Title: Whole-cell proteome of the human MOLM-13 acute myeloid leukemia cell line (rows 1–364 of 5839)

MOLM-13 is a human acute myeloid leukemia line with monocytic features that carries a KMT2A (MLL) gene rearrangement. It is widely used to study leukemias driven by KMT2A fusion proteins. The cells were cultured and lysed whole for label-free shotgun proteomics as part of a panel of AML lines.

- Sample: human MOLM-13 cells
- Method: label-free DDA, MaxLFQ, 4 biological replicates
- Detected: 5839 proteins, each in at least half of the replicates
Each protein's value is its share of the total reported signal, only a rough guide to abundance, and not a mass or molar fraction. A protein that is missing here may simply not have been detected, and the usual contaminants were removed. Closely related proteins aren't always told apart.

- Actin, cytoplasmic 2 (ACTG1) [P63261]	15000 ppm
- Alpha-enolase (ENO1) [P06733]	11000 ppm
- Histone H2B type 1-C/E/F/G/I (H2BC4/H2BC12/H2BC12L/…) [P62807]	10000 ppm
- Glyceraldehyde-3-phosphate dehydrogenase (GAPDH) [P04406]	10000 ppm
- Elongation factor 1-alpha 1 (EEF1A1/EEF1A1P5) [P68104]	10000 ppm
- Heat shock protein HSP 90-beta (HSP90AB1) [P08238]	9300 ppm
- Fructose-bisphosphate aldolase A (ALDOA) [P04075]	7600 ppm
- Plastin-2 (LCP1) [P13796]	7400 ppm
- Elongation factor 2 (EEF2) [P13639]	7300 ppm
- Tubulin beta chain (TUBB) [P07437]	7000 ppm
- Myosin-9 (MYH9) [P35579]	6600 ppm
- Tubulin alpha-1B chain (TUBA1B) [P68363]	6500 ppm
- Heat shock cognate 71 kDa protein (HSPA8) [P11142]	6400 ppm
- Pyruvate kinase PKM (PKM) [P14618]	6000 ppm
- DNA-dependent protein kinase catalytic subunit (PRKDC) [P78527]	5700 ppm
- Filamin-A (FLNA) [P21333]	5700 ppm
- 60 kDa heat shock protein, mitochondrial (HSPD1) [P10809]	5700 ppm
- Protein disulfide-isomerase (P4HB) [P07237]	5600 ppm
- Moesin (MSN) [P26038]	5600 ppm
- Histone H2A type 2-A (H2AC18/H2AC20) [Q6FI13]	5500 ppm
- Heterogeneous nuclear ribonucleoproteins A2/B1 (HNRNPA2B1) [P22626]	5500 ppm
- Nucleolin (NCL) [P19338]	5400 ppm
- Calreticulin (CALR) [P27797]	4700 ppm
- Vimentin (VIM) [P08670]	4700 ppm
- Phosphoglycerate kinase 1 (PGK1) [P00558]	4300 ppm
- Histone H4 (H4C1) [P62805]	4300 ppm
- L-lactate dehydrogenase A chain (LDHA) [P00338]	4200 ppm
- Neuroblast differentiation-associated protein AHNAK (AHNAK) [Q09666]	4100 ppm
- Fatty acid synthase (FASN) [P49327]	4000 ppm
- Endoplasmic reticulum chaperone BiP (HSPA5) [P11021]	4000 ppm
- Histone H1.2 (H1-2) [P16403]	3900 ppm
- Alpha-actinin-4 (ACTN4) [O43707]	3800 ppm
- Heterogeneous nuclear ribonucleoprotein U (HNRNPU) [Q00839]	3700 ppm
- Cofilin-1 (CFL1) [P23528]	3700 ppm
- Nucleophosmin (NPM1) [P06748]	3700 ppm
- Lamin-B1 (LMNB1) [P20700]	3600 ppm
- Peptidyl-prolyl cis-trans isomerase A (PPIA) [P62937]	3500 ppm
- Triosephosphate isomerase (TPI1) [P60174]	3500 ppm
- Stress-70 protein, mitochondrial (HSPA9) [P38646]	3300 ppm
- Heterogeneous nuclear ribonucleoprotein K (HNRNPK) [P61978]	3300 ppm
- ATP synthase F(1) complex subunit beta, mitochondrial (ATP5F1B) [P06576]	3200 ppm
- Talin-1 (TLN1) [Q9Y490]	3100 ppm
- Protein disulfide-isomerase A3 (PDIA3) [P30101]	3000 ppm
- Endoplasmin (HSP90B1) [P14625]	2900 ppm
- Heat shock protein HSP 90-alpha (HSP90AA1) [P07900]	2900 ppm
- ATP synthase F(1) complex subunit alpha, mitochondrial (ATP5F1A) [P25705]	2800 ppm
- Galectin-1 (LGALS1) [P09382]	2800 ppm
- Profilin-1 (PFN1) [P07737]	2800 ppm
- Transketolase (TKT) [P29401]	2800 ppm
- Peroxiredoxin-1 (PRDX1) [Q06830]	2700 ppm
- Clathrin heavy chain 1 (CLTC) [Q00610]	2700 ppm
- Heterogeneous nuclear ribonucleoprotein M (HNRNPM) [P52272]	2600 ppm
- 14-3-3 protein epsilon (YWHAE) [P62258]	2600 ppm
- Catalase (CAT) [P04040]	2600 ppm
- 14-3-3 protein zeta/delta (YWHAZ) [P63104]	2500 ppm
- Heterogeneous nuclear ribonucleoprotein A1 (HNRNPA1) [P09651]	2500 ppm
- T-complex protein 1 subunit theta (CCT8) [P50990]	2500 ppm
- L-lactate dehydrogenase B chain (LDHB) [P07195]	2400 ppm
- Adenylyl cyclase-associated protein 1 (CAP1) [Q01518]	2400 ppm
- Malate dehydrogenase, mitochondrial (MDH2) [P40926]	2300 ppm
- Glucose-6-phosphate isomerase (GPI) [P06744]	2300 ppm
- Calnexin (CANX) [P27824]	2300 ppm
- Histone H1.5 (H1-5) [P16401]	2300 ppm
- Tropomyosin alpha-3 chain (TPM3) [P06753]	2200 ppm
- Chloride intracellular channel protein 1 (CLIC1) [O00299]	2200 ppm
- Heterogeneous nuclear ribonucleoproteins C1/C2 (HNRNPC) [P07910]	2200 ppm
- T-complex protein 1 subunit beta (CCT2) [P78371]	2100 ppm
- Polypyrimidine tract-binding protein 1 (PTBP1) [P26599]	2000 ppm
- Histone H3.2 (H3C15) [Q71DI3]	1900 ppm
- Coronin-1A (CORO1A) [P31146]	1900 ppm
- Leucine-rich PPR motif-containing protein, mitochondrial (LRPPRC) [P42704]	1900 ppm
- ATP-dependent RNA helicase A (DHX9) [Q08211]	1900 ppm
- Phosphoglycerate mutase 1 (PGAM1) [P18669]	1900 ppm
- Carbonic anhydrase 2 (CA2) [P00918]	1900 ppm
- Plectin (PLEC) [Q15149]	1800 ppm
- ATP-citrate synthase (ACLY) [P53396]	1800 ppm
- Thymosin beta-4 (TMSB4X) [P62328]	1800 ppm
- T-complex protein 1 subunit gamma (CCT3) [P49368]	1800 ppm
- Large ribosomal subunit protein uL3 (RPL3) [P39023]	1700 ppm
- Rho GDP-dissociation inhibitor 2 (ARHGDIB) [P52566]	1700 ppm
- Large ribosomal subunit protein eL6 (RPL6) [Q02878]	1700 ppm
- X-ray repair cross-complementing protein 5 (XRCC5) [P13010]	1700 ppm
- Heterogeneous nuclear ribonucleoprotein L (HNRNPL) [P14866]	1700 ppm
- T-complex protein 1 subunit delta (CCT4) [P50991]	1700 ppm
- Neutral alpha-glucosidase AB (GANAB) [Q14697]	1700 ppm
- T-complex protein 1 subunit alpha (TCP1) [P17987]	1700 ppm
- Eukaryotic initiation factor 4A-I (EIF4A1) [P60842]	1700 ppm
- Stress-induced-phosphoprotein 1 (STIP1) [P31948]	1700 ppm
- Transitional endoplasmic reticulum ATPase (VCP) [P55072]	1700 ppm
- Small ribosomal subunit protein eS1 (RPS3A) [P61247]	1600 ppm
- X-ray repair cross-complementing protein 6 (XRCC6) [P12956]	1600 ppm
- Importin subunit beta-1 (KPNB1) [Q14974]	1600 ppm
- Ubiquitin-like modifier-activating enzyme 1 (UBA1) [P22314]	1600 ppm
- Small ribosomal subunit protein uS3 (RPS3) [P23396]	1600 ppm
- T-complex protein 1 subunit epsilon (CCT5) [P48643]	1600 ppm
- Ras GTPase-activating-like protein IQGAP1 (IQGAP1) [P46940]	1600 ppm
- Dolichyl-diphosphooligosaccharide--protein glycosyltransferase subunit 1 (RPN1) [P04843]	1600 ppm
- Large ribosomal subunit protein uL4 (RPL4) [P36578]	1600 ppm
- T-complex protein 1 subunit zeta (CCT6A) [P40227]	1600 ppm
- Heterogeneous nuclear ribonucleoprotein H (HNRNPH1) [P31943]	1600 ppm
- Lysozyme C (LYZ) [P61626]	1600 ppm
- SERPINE1 mRNA-binding protein 1 (SERBP1) [Q8NC51]	1600 ppm
- Prelamin-A/C (LMNA) [P02545]	1600 ppm
- ADP/ATP translocase 3 (SLC25A6) [P12236]	1600 ppm
- Integrin beta-2 (ITGB2) [P05107]	1600 ppm
- Fatty acid-binding protein 5 (FABP5) [Q01469]	1500 ppm
- Small ribosomal subunit protein eS4, X isoform (RPS4X) [P62701]	1500 ppm
- Myeloblastin (PRTN3) [P24158]	1500 ppm
- Heterogeneous nuclear ribonucleoprotein A3 (HNRNPA3) [P51991]	1500 ppm
- Tyrosine-protein phosphatase non-receptor type 6 (PTPN6) [P29350]	1500 ppm
- Ribonuclease inhibitor (RNH1) [P13489]	1500 ppm
- Transaldolase (TALDO1) [P37837]	1500 ppm
- 6-phosphogluconate dehydrogenase, decarboxylating (PGD) [P52209]	1500 ppm
- Heterogeneous nuclear ribonucleoprotein Q (SYNCRIP) [O60506]	1500 ppm
- Valine--tRNA ligase (VARS1) [P26640]	1400 ppm
- Prothymosin alpha (PTMA) [P06454]	1400 ppm
- Staphylococcal nuclease domain-containing protein 1 (SND1) [Q7KZF4]	1400 ppm
- T-complex protein 1 subunit eta (CCT7) [Q99832]	1400 ppm
- Eukaryotic translation initiation factor 3 subunit A (EIF3A) [Q14152]	1400 ppm
- Polyadenylate-binding protein 1 (PABPC1) [P11940]	1400 ppm
- Heterogeneous nuclear ribonucleoprotein D0 (HNRNPD) [Q14103]	1400 ppm
- Large ribosomal subunit protein uL10 (RPLP0/RPLP0P6) [P05388]	1400 ppm
- Transcription intermediary factor 1-beta (TRIM28) [Q13263]	1400 ppm
- Probable ATP-dependent RNA helicase DDX5 (DDX5) [P17844]	1400 ppm
- Bifunctional glutamate/proline--tRNA ligase (EPRS1) [P07814]	1400 ppm
- Ubiquitin-ribosomal protein eS31 fusion protein (RPS27A) [P62979]	1400 ppm
- Core histone macro-H2A.1 (MACROH2A1) [O75367]	1400 ppm
- Small ribosomal subunit protein uS5 (RPS2) [P15880]	1400 ppm
- Eukaryotic translation initiation factor 5A-1 (EIF5A/EIF5AL1) [P63241]	1300 ppm
- Interleukin enhancer-binding factor 3 (ILF3) [Q12906]	1300 ppm
- Large ribosomal subunit protein eL15 (RPL15) [P61313]	1300 ppm
- Elongation factor Tu, mitochondrial (TUFM) [P49411]	1300 ppm
- Small ribosomal subunit protein RACK1 (RACK1) [P63244]	1300 ppm
- C-1-tetrahydrofolate synthase, cytoplasmic (MTHFD1) [P11586]	1300 ppm
- Small ribosomal subunit protein uS7 (RPS5) [P46782]	1300 ppm
- Cytoplasmic dynein 1 heavy chain 1 (DYNC1H1) [Q14204]	1300 ppm
- Rab GDP dissociation inhibitor beta (GDI2) [P50395]	1300 ppm
- Glycogen phosphorylase, liver form (PYGL) [P06737]	1300 ppm
- Thioredoxin-dependent peroxide reductase, mitochondrial (PRDX3) [P30048]	1300 ppm
- GTP-binding nuclear protein Ran (RAN) [P62826]	1300 ppm
- Dihydropyrimidinase-related protein 2 (DPYSL2) [Q16555]	1300 ppm
- Trifunctional enzyme subunit alpha, mitochondrial (HADHA) [P40939]	1300 ppm
- Adenylate kinase 2, mitochondrial (AK2) [P54819]	1300 ppm
- Splicing factor, proline- and glutamine-rich (SFPQ) [P23246]	1300 ppm
- Poly(rC)-binding protein 1 (PCBP1) [Q15365]	1300 ppm
- High mobility group protein B1 (HMGB1/HMGB1P1) [P09429]	1200 ppm
- Transgelin-2 (TAGLN2) [P37802]	1200 ppm
- Large ribosomal subunit protein uL11 (RPL12) [P30050]	1200 ppm
- Proliferation-associated protein 2G4 (PA2G4) [Q9UQ80]	1200 ppm
- Large ribosomal subunit protein eL8 (RPL7A) [P62424]	1200 ppm
- Protein disulfide-isomerase A6 (PDIA6) [Q15084]	1200 ppm
- Small ribosomal subunit protein eS19 (RPS19) [P39019]	1200 ppm
- Integrin alpha-L (ITGAL) [P20701]	1200 ppm
- Nucleoside diphosphate kinase B (NME2) [P22392]	1200 ppm
- DNA replication licensing factor MCM3 (MCM3) [P25205]	1200 ppm
- Far upstream element-binding protein 2 (KHSRP) [Q92945]	1200 ppm
- Liver carboxylesterase 1 (CES1) [P23141]	1200 ppm
- DNA replication licensing factor MCM6 (MCM6) [Q14566]	1200 ppm
- Peroxiredoxin-2 (PRDX2) [P32119]	1200 ppm
- Histone-binding protein RBBP4 (RBBP4) [Q09028]	1200 ppm
- Large ribosomal subunit protein uL2 (RPL8) [P62917]	1200 ppm
- Serine/threonine-protein phosphatase 2A 65 kDa regulatory subunit A alpha isoform (PPP2R1A) [P30153]	1200 ppm
- Actin-related protein 3 (ACTR3) [P61158]	1200 ppm
- Exportin-2 (CSE1L) [P55060]	1200 ppm
- Spliceosome RNA helicase DDX39B (DDX39B) [Q13838]	1200 ppm
- Elongation factor 1-gamma (EEF1G) [P26641]	1200 ppm
- Thioredoxin (TXN) [P10599]	1200 ppm
- Large ribosomal subunit protein P2 (RPLP2) [P05387]	1100 ppm
- Prohibitin 1 (PHB1) [P35232]	1100 ppm
- Large ribosomal subunit protein uL30 (RPL7) [P18124]	1100 ppm
- Large ribosomal subunit protein uL1 (RPL10A) [P62906]	1100 ppm
- Matrin-3 (MATR3) [A8MXP9]	1100 ppm
- Heat shock protein beta-1 (HSPB1) [P04792]	1100 ppm
- Alanine--tRNA ligase, cytoplasmic (AARS1) [P49588]	1100 ppm
- Heat shock protein 105 kDa (HSPH1) [Q92598]	1100 ppm
- Calmodulin (CALM1) [E7EMB3]	1100 ppm
- Filamin-B (FLNB) [O75369]	1100 ppm
- Inosine-5'-monophosphate dehydrogenase 2 (IMPDH2) [P12268]	1100 ppm
- Small ribosomal subunit protein uS4 (RPS9) [P46781]	1100 ppm
- Parkinson disease protein 7 (PARK7) [Q99497]	1100 ppm
- Annexin A2 (ANXA2/ANXA2P2) [P07355]	1100 ppm
- Large ribosomal subunit protein uL18 (RPL5) [P46777]	1100 ppm
- Electron transfer flavoprotein subunit alpha, mitochondrial (ETFA) [P13804]	1100 ppm
- Protein SET (SET) [Q01105]	1100 ppm
- Large ribosomal subunit protein uL5 (RPL11) [P62913]	1100 ppm
- Small ribosomal subunit protein uS2 (RPSA) [P08865]	1100 ppm
- U5 small nuclear ribonucleoprotein 200 kDa helicase (SNRNP200) [O75643]	1000 ppm
- Stathmin (STMN1) [P16949]	1000 ppm
- Alpha-actinin-1 (ACTN1) [P12814]	1000 ppm
- Proliferating cell nuclear antigen (PCNA) [P12004]	1000 ppm
- Large ribosomal subunit protein uL24 (RPL26) [P61254]	1000 ppm
- Elongation factor 1-delta (EEF1D) [P29692]	1000 ppm
- Small ribosomal subunit protein eS12 (RPS12) [P25398]	990 ppm
- Peptidyl-prolyl cis-trans isomerase B (PPIB) [P23284]	990 ppm
- DNA replication licensing factor MCM7 (MCM7) [P33993]	990 ppm
- Small ribosomal subunit protein uS15 (RPS13) [P62277]	970 ppm
- Malate dehydrogenase, cytoplasmic (MDH1) [P40925]	960 ppm
- Nucleoprotein TPR (TPR) [P12270]	960 ppm
- Small ribosomal subunit protein uS13 (RPS18) [P62269]	960 ppm
- MICOS complex subunit MIC60 (IMMT) [Q16891]	960 ppm
- Lupus La protein (SSB) [P05455]	960 ppm
- Peroxiredoxin-6 (PRDX6) [P30041]	950 ppm
- DNA replication licensing factor MCM4 (MCM4) [P33991]	950 ppm
- 14-3-3 protein gamma (YWHAG) [P61981]	950 ppm
- Protein disulfide-isomerase A4 (PDIA4) [P13667]	950 ppm
- Heat shock 70 kDa protein 1A (HSPA1A) [V9GZ37]	940 ppm
- Heat shock 70 kDa protein 4 (HSPA4) [P34932]	930 ppm
- Bifunctional purine biosynthesis protein ATIC (ATIC) [P31939]	930 ppm
- Pre-mRNA-processing-splicing factor 8 (PRPF8) [Q6P2Q9]	920 ppm
- Large ribosomal subunit protein eL18 (RPL18) [Q07020]	920 ppm
- Poly [ADP-ribose] polymerase 1 (PARP1) [P09874]	920 ppm
- Non-selective voltage-gated ion channel VDAC1 (VDAC1) [P21796]	910 ppm
- Ezrin (EZR) [P15311]	910 ppm
- Large ribosomal subunit protein uL22 (RPL17) [P18621]	910 ppm
- Aspartate--tRNA ligase, cytoplasmic (DARS1) [P14868]	900 ppm
- Heterogeneous nuclear ribonucleoprotein R (HNRNPR) [O43390]	890 ppm
- MOB-like protein phocein (MOB4) [Q9Y3A3]	890 ppm
- Isoleucine--tRNA ligase, cytoplasmic (IARS1) [P41252]	880 ppm
- Stalled ribosome sensor GCN1 (GCN1) [Q92616]	880 ppm
- Large ribosomal subunit protein eL13 (RPL13) [P26373]	870 ppm
- Spectrin alpha chain, non-erythrocytic 1 (SPTAN1) [Q13813]	870 ppm
- Proteasome activator complex subunit 1 (PSME1) [Q06323]	860 ppm
- Importin-5 (IPO5) [O00410]	850 ppm
- Small ribosomal subunit protein eS10 (RPS10-NUDT3) [S4R435]	850 ppm
- Small ribosomal subunit protein eS7 (RPS7) [P62081]	850 ppm
- RNA-binding motif protein, X chromosome (RBMX) [P38159]	850 ppm
- Gelsolin (GSN) [P06396]	850 ppm
- Serine hydroxymethyltransferase, mitochondrial (SHMT2) [P34897]	850 ppm
- Myosin light polypeptide 6 (MYL6) [P60660]	850 ppm
- 10 kDa heat shock protein, mitochondrial (HSPE1) [P61604]	840 ppm
- Endoplasmic reticulum resident protein 29 (ERP29) [P30040]	840 ppm
- Tyrosine--tRNA ligase, cytoplasmic (YARS1) [P54577]	840 ppm
- Actin-related protein 2/3 complex subunit 1B (ARPC1B) [O15143]	840 ppm
- Acidic leucine-rich nuclear phosphoprotein 32 family member A (ANP32A) [P39687]	830 ppm
- Bifunctional phosphoribosylaminoimidazole carboxylase/phosphoribosylaminoimidazole succinocarboxamide synthetase (PAICS) [P22234]	830 ppm
- Glucosidase 2 subunit beta (PRKCSH) [P14314]	820 ppm
- Phosphatidylethanolamine-binding protein 1 (PEBP1) [P30086]	820 ppm
- Cytochrome b-c1 complex subunit 2, mitochondrial (UQCRC2) [P22695]	820 ppm
- Actin, alpha cardiac muscle 1 (ACTC1/ACTA1) [P68032]	820 ppm
- 1,4-alpha-glucan-branching enzyme (GBE1) [Q04446]	810 ppm
- Complement component 1 Q subcomponent-binding protein, mitochondrial (C1QBP) [Q07021]	810 ppm
- Small ribosomal subunit protein uS17 (RPS11) [P62280]	810 ppm
- Protein diaphanous homolog 1 (DIAPH1) [O60610]	800 ppm
- Non-selective voltage-gated ion channel VDAC3 (VDAC3) [Q9Y277]	800 ppm
- Tripeptidyl-peptidase 2 (TPP2) [P29144]	800 ppm
- WD repeat-containing protein 1 (WDR1) [O75083]	790 ppm
- Serine/arginine-rich splicing factor 3 (SRSF3) [P84103]	790 ppm
- DNA replication licensing factor MCM5 (MCM5) [P33992]	790 ppm
- Glutathione S-transferase P (GSTP1) [P09211]	790 ppm
- Large ribosomal subunit protein uL15 (RPL27A) [P46776]	780 ppm
- Cell cycle and apoptosis regulator protein 2 (CCAR2) [Q8N163]	780 ppm
- Splicing factor 3B subunit 1 (SF3B1) [O75533]	780 ppm
- Superoxide dismutase [Cu-Zn] (SOD1) [P00441]	780 ppm
- DNA topoisomerase 2-beta (TOP2B) [Q02880]	780 ppm
- Macrophage-capping protein (CAPG) [P40121]	770 ppm
- Trifunctional purine biosynthetic protein adenosine-3 (GART) [P22102]	760 ppm
- Spectrin beta chain, non-erythrocytic 1 (SPTBN1) [Q01082]	760 ppm
- Ras-related C3 botulinum toxin substrate 2 (RAC2) [P15153]	760 ppm
- Translationally-controlled tumor protein (TPT1) [P13693]	760 ppm
- Isocitrate dehydrogenase [NADP] cytoplasmic (IDH1) [O75874]	760 ppm
- Isocitrate dehydrogenase [NADP], mitochondrial (IDH2) [P48735]	750 ppm
- Leukocyte elastase inhibitor (SERPINB1) [P30740]	750 ppm
- Protein LYRIC (MTDH) [Q86UE4]	750 ppm
- Non-POU domain-containing octamer-binding protein (NONO) [Q15233]	750 ppm
- Tubulin beta-4B chain (TUBB4B) [P68371]	750 ppm
- Extended synaptotagmin-1 (ESYT1) [Q9BSJ8]	740 ppm
- Heterogeneous nuclear ribonucleoprotein F (HNRNPF) [P52597]	740 ppm
- ATP-dependent RNA helicase DDX3X (DDX3X) [O00571]	740 ppm
- Cytochrome c oxidase subunit 4 isoform 1, mitochondrial (COX4I1) [P13073]	740 ppm
- Small ribosomal subunit protein eS6 (RPS6) [P62753]	730 ppm
- Small ribosomal subunit protein eS8 (RPS8) [P62241]	730 ppm
- Delta(3,5)-Delta(2,4)-dienoyl-CoA isomerase, mitochondrial (ECH1) [Q13011]	730 ppm
- Prohibitin-2 (PHB2) [Q99623]	730 ppm
- Protein S100-A4 (S100A4) [P26447]	720 ppm
- Dolichyl-diphosphooligosaccharide--protein glycosyltransferase subunit 2 (RPN2) [P04844]	720 ppm
- Large ribosomal subunit protein eL20 (RPL18A) [Q02543]	720 ppm
- Adenosylhomocysteinase (AHCY) [P23526]	710 ppm
- Macrophage migration inhibitory factor (MIF) [P14174]	710 ppm
- Heterogeneous nuclear ribonucleoprotein A0 (HNRNPA0) [Q13151]	710 ppm
- DNA repair nuclease/redox regulator APEX1 (APEX1) [P27695]	700 ppm
- CYFIP-related Rac1 interactor B (CYRIB) [Q9NUQ9]	700 ppm
- Coatomer subunit alpha (COPA) [P53621]	700 ppm
- F-actin-capping protein subunit beta (CAPZB) [P47756]	690 ppm
- Unconventional myosin-Ig (MYO1G) [B0I1T2]	690 ppm
- NAD(P) transhydrogenase, mitochondrial (NNT) [Q13423]	690 ppm
- Serine/arginine-rich splicing factor 1 (SRSF1) [Q07955]	690 ppm
- Programmed cell death 6-interacting protein (PDCD6IP) [Q8WUM4]	690 ppm
- Nuclear mitotic apparatus protein 1 (NUMA1) [Q14980]	690 ppm
- Actin-related protein 2/3 complex subunit 2 (ARPC2) [O15144]	680 ppm
- DNA replication licensing factor MCM2 (MCM2) [P49736]	680 ppm
- Nucleolar RNA helicase 2 (DDX21) [Q9NR30]	680 ppm
- Threonine--tRNA ligase 1, cytoplasmic (TARS1) [P26639]	680 ppm
- Hypoxia up-regulated protein 1 (HYOU1) [Q9Y4L1]	680 ppm
- Leucine--tRNA ligase, cytoplasmic (LARS1) [Q9P2J5]	680 ppm
- Small ribosomal subunit protein uS10 (RPS20) [P60866]	670 ppm
- Cell division control protein 42 homolog (CDC42) [P60953]	670 ppm
- Small ribosomal subunit protein eS17 (RPS17) [P08708]	670 ppm
- High mobility group protein B2 (HMGB2) [P26583]	670 ppm
- D-3-phosphoglycerate dehydrogenase (PHGDH) [O43175]	670 ppm
- Exportin-1 (XPO1) [O14980]	660 ppm
- Large ribosomal subunit protein uL16 (RPL10) [P27635]	660 ppm
- FACT complex subunit SPT16 (SUPT16H) [Q9Y5B9]	660 ppm
- Eukaryotic translation initiation factor 3 subunit C (EIF3C/EIF3CL) [Q99613]	660 ppm
- E3 ubiquitin-protein ligase HUWE1 (HUWE1) [Q7Z6Z7]	660 ppm
- Aconitate hydratase, mitochondrial (ACO2) [Q99798]	660 ppm
- Annexin A5 (ANXA5) [P08758]	660 ppm
- Small ribosomal subunit protein uS9 (RPS16) [P62249]	660 ppm
- Large ribosomal subunit protein eL19 (RPL19) [P84098]	660 ppm
- Neutrophil elastase (ELANE) [P08246]	650 ppm
- Histone H2B type 2-E (H2BC21/H2BC11/H2BC3/…) [Q16778]	650 ppm
- Nuclear autoantigenic sperm protein (NASP) [P49321]	650 ppm
- Apoptosis-associated speck-like protein containing a CARD (PYCARD) [Q9ULZ3]	650 ppm
- Probable ATP-dependent RNA helicase DDX17 (DDX17) [Q92841]	650 ppm
- Sodium/potassium-transporting ATPase subunit alpha-1 (ATP1A1) [P05023]	650 ppm
- E3 SUMO-protein ligase RanBP2 (RANBP2) [P49792]	640 ppm
- Non-selective voltage-gated ion channel VDAC2 (VDAC2) [P45880]	640 ppm
- Perilipin-3 (PLIN3) [O60664]	640 ppm
- Glycine--tRNA ligase (GARS1) [P41250]	640 ppm
- Fumarate hydratase, mitochondrial (FH) [P07954]	640 ppm
- Trifunctional enzyme subunit beta, mitochondrial (HADHB) [P55084]	630 ppm
- PDZ and LIM domain protein 1 (PDLIM1) [O00151]	620 ppm
- Peptidyl-prolyl cis-trans isomerase FKBP4 (FKBP4) [Q02790]	620 ppm
- Lysosomal alpha-mannosidase (MAN2B1) [O00754]	620 ppm
- Zyxin (ZYX) [Q15942]	620 ppm
- ATP-dependent RNA helicase DDX1 (DDX1) [Q92499]	620 ppm
- rRNA 2'-O-methyltransferase fibrillarin (FBL) [P22087]	620 ppm
- Splicing factor 3B subunit 3 (SF3B3) [Q15393]	620 ppm
- Small ribosomal subunit protein eS25 (RPS25) [P62851]	620 ppm
- Fructose-bisphosphate aldolase C (ALDOC) [P09972]	620 ppm
- Cullin-associated NEDD8-dissociated protein 1 (CAND1) [Q86VP6]	610 ppm
- Large ribosomal subunit protein eL24 (RPL24) [P83731]	610 ppm
- Large ribosomal subunit protein uL13 (RPL13A) [P40429]	610 ppm
- Eukaryotic translation initiation factor 4 gamma 1 (EIF4G1) [Q04637]	610 ppm
- Histone H2A type 1 (H2AC11/H2AC14/H2AC12/…) [P0C0S8]	610 ppm
- Cytochrome b-c1 complex subunit 1, mitochondrial (UQCRC1) [P31930]	610 ppm
- Multifunctional protein CAD (CAD) [P27708]	600 ppm
- Ubiquitin-conjugating enzyme E2 N (UBE2N) [P61088]	600 ppm
- Histone H2A.V (H2AZ2/H2AZ1) [Q71UI9]	600 ppm
- Transforming protein RhoA (RHOA) [P61586]	600 ppm
- Vinculin (VCL) [P18206]	590 ppm
- Large ribosomal subunit protein uL23 (RPL23A) [P62750]	590 ppm
- Small ribosomal subunit protein uS8 (RPS15A) [P62244]	590 ppm
- Prostaglandin E synthase 3 (PTGES3) [Q15185]	590 ppm
- 2,4-dienoyl-CoA reductase [(3E)-enoyl-CoA-producing], mitochondrial (DECR1) [Q16698]	590 ppm
- 26S proteasome non-ATPase regulatory subunit 2 (PSMD2) [Q13200]	590 ppm
- Acetyl-CoA acetyltransferase, mitochondrial (ACAT1) [P24752]	580 ppm
- Adenosine kinase (ADK) [P55263]	580 ppm
- Nuclear pore membrane glycoprotein 210 (NUP210) [Q8TEM1]	580 ppm
- Citrate synthase, mitochondrial (CS) [O75390]	580 ppm
- Myeloperoxidase (MPO) [P05164]	580 ppm
- Serine/threonine-protein kinase PAK 2 (PAK2) [Q13177]	570 ppm
- Actin-related protein 2 (ACTR2) [P61160]	570 ppm
- RNA-binding protein FUS (FUS) [P35637]	570 ppm
- Dolichyl-diphosphooligosaccharide--protein glycosyltransferase 48 kDa subunit (DDOST) [P39656]	570 ppm
- Nuclear migration protein nudC (NUDC) [Q9Y266]	570 ppm
- RuvB-like 1 (RUVBL1) [Q9Y265]	570 ppm
- Purine nucleoside phosphorylase (PNP) [P00491]	570 ppm
- Protein S100-A11 (S100A11) [P31949]	570 ppm
- Glutamate dehydrogenase 1, mitochondrial (GLUD1) [P00367]	560 ppm
- HLA class I histocompatibility antigen, A alpha chain (HLA-A) [P04439]	560 ppm
- Eukaryotic translation initiation factor 3 subunit B (EIF3B) [P55884]	560 ppm
- Eukaryotic translation initiation factor 2 subunit 3 (EIF2S3/EIF2S3B) [P41091]	560 ppm
- ATP-dependent 6-phosphofructokinase, liver type (PFKL) [P17858]	550 ppm
- Myb-binding protein 1A (MYBBP1A) [Q9BQG0]	550 ppm

The leukocyte actin-bundling protein plastin-2 (LCP1) ranks among the most abundant proteins. The rest of the top of the list is cytoskeletal proteins, glycolytic enzymes, translation factors, chaperones and histones, typical of a rapidly dividing leukemia line.